== Glutaminyl-peptide cyclotransferase (CELE_H27A22.1), Caenorhabditis elegans [G5EBT9] ==

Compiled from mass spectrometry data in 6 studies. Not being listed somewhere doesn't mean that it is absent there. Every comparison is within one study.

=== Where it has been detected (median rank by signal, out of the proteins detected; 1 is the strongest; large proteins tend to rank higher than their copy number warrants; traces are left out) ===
  young adult: #2800 of 4900 (1 study)
  whole body: #3000 of 5100 (4 studies, 2300 to 3300)

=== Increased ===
  whole adult C. elegans worms | day 5 vs day 1 of adulthood, wild type | 1.6× (n=4)

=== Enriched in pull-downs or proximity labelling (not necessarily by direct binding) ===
  streptavidin pull-downs from whole-worm lysates of Caenorhabditis elegans | SUTU-7::TurboID pull-down vs rab-3 promoter TurboID control pull-down | quantified only in SUTU-7 TurboID (n=3)